**rpsB, Small ribosomal subunit protein uS2, Francisella tularensis**

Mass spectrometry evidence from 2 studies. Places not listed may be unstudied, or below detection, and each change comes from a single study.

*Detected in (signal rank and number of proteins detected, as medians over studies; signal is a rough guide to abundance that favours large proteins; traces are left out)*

- cultured cells; no. 19 of 1300 (1 study)

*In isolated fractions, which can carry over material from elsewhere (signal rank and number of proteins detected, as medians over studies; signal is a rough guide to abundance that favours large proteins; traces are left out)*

- cultured cells, membranes; no. 16 of 1100 (1 study)

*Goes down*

- lpxD1 null mutant vs wild type, both at 18 °C, in membrane-enriched fraction of Francisella tularensis subsp. novicida U112 cultures: 1.5-fold (n=3)
- lpxD1 null mutant vs wild type, both at 21 °C, in membrane-enriched fraction of Francisella tularensis subsp. novicida U112 cultures: 2-fold (n=3)
- lpxD1 null mutant vs wild type, both at 25 °C, in membrane-enriched fraction of Francisella tularensis subsp. novicida U112 cultures: 2-fold (n=3)